**DNA-directed RNA polymerase subunit (rpoA1), Methanococcus maripaludis**

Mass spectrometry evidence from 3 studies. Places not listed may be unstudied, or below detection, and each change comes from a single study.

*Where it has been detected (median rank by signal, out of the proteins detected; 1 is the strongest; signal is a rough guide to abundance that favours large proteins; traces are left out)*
  cultured cells: rank 75 of 730 (3 studies, 70 to 190)
  cultured cells (Methanococcus maripaludis with Desulfovibrio vulgaris): rank 810 of 3000 (1 study)

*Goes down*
  syntrophic coculture of Methanococcus maripaludis and Desulfovibrio vulgaris; HR2 coculture sample 300 vs ancestral coculture: 1.9-fold (n=5)
  syntrophic coculture of Methanococcus maripaludis and Desulfovibrio vulgaris; HR2 coculture sample 1000 vs ancestral coculture: 1.6-fold (n=5)